**BT_0591 (DUF3078 domain-containing protein), Bacteroides thetaiotaomicron**

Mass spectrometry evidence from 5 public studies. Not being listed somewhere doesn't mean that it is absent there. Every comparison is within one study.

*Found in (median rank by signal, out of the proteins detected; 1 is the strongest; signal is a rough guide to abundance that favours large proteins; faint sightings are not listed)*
  cultured cells	no. 850 of 2000 (3 studies, 780 to 1100)
  cultured cells (Bacteroides thetaiotaomicron with Agathobacter rectalis)	no. 970 of 2000 (1 study)

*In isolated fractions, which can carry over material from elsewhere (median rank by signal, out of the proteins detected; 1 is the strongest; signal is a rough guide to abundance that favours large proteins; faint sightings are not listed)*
  cultured cells, membranes	no. 160 of 3200 (1 study)

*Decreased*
  glucose-6-phosphate dehydrogenase (BT1221) deletion vs wild type — outer membrane vesicles from cultures of Bacteroides thetaiotaomicron VPI-5482 — quantified only in wild type (n=5)